## Ras suppressor protein 1 (rsu1), Danio rerio [A0A0R4IKD0]

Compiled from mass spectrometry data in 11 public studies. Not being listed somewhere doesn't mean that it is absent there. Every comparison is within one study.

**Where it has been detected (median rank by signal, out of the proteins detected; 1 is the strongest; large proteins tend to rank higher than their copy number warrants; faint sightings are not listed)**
• PAC2 cells | no. 580 of 6400 (1 study)
• ventricle | no. 750 of 5000 (1 study)
• atrium | no. 880 of 5300 (1 study)
• heart | no. 580 of 1200 (1 study)
• heart atrium | no. 490 of 830 (1 study)
• larva | no. 1800 of 6000 (1 study)
• endothelial cells | no. 1100 of 2000 (1 study)
• larval trunk | no. 2000 of 5700 (1 study)
• embryo | no. 2500 of 7700 (1 study)
• liver | no. 2400 of 5200 (1 study)
• eye | no. 1900 of 2700 (1 study)
• sperm | no. 3300 of 4700 (1 study)